Dusp27, Dual-specificity phosphatase 27, atypical, Rattus norvegicus

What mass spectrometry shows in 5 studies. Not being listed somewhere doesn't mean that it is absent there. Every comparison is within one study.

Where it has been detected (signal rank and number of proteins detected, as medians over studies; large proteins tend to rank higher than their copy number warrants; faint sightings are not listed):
  cardiomyocytes — #850 of 5500 (1 study)
  primitive heart tube — #1600 of 7100 (1 study)
  heart left ventricle — #1700 of 3400 (1 study)
  right atrium — #3400 of 5700 (1 study)
  left atrium — #3500 of 5600 (1 study)

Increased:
  1 day of differentiation vs undifferentiated myoblasts — membrane-enriched fraction of rat L6 myoblast cell line differentiated into myotubes — 1.3-fold (n=3)
  3 days of differentiation vs undifferentiated myoblasts — membrane-enriched fraction of rat L6 myoblast cell line differentiated into myotubes — 1.4-fold (n=3)
  7-day myotubes vs undifferentiated myoblasts — membrane-enriched fraction of rat L6 myoblast cell line differentiated into myotubes — 1.4-fold (n=3)

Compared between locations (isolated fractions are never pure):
  left atrium vs left ventricle — heart tissue of rats — 2.7-fold higher (n=3)